**CSDE1 – Cold shock domain containing E1, Canis lupus [A0A5F4CCD6]**

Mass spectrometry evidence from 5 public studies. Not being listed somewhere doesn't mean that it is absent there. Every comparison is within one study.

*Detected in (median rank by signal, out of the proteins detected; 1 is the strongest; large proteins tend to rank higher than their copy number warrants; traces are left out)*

  SI-6 cells (Canis lupus familiaris with Influenza A virus); rank 350 of 1300 (1 study)
  MDCK cells (Canis lupus familiaris with Influenza A virus); rank 390 of 1300 (1 study)
  endothelial colony-forming cells; rank 1600 of 7200 (1 study)
  mammary tumor; rank 1100 of 2000 (1 study)

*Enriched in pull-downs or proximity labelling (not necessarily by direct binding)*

  OSBP-TurboID vs wild-type cells without TurboID [streptavidin pull-downs from canine MDCK cells stably expressing OSBP-TurboID-HA vs streptavidin pull-downs from wild-type canine MDCK cells without TurboID]: 16× (n=3)
  Pals1-APEX2-EGFP with H2O2 (0 min) vs no-peroxide control [streptavidin pull-downs of APEX2 proximity-labelled proteins from MDCK-II cells]: 33× (n=3)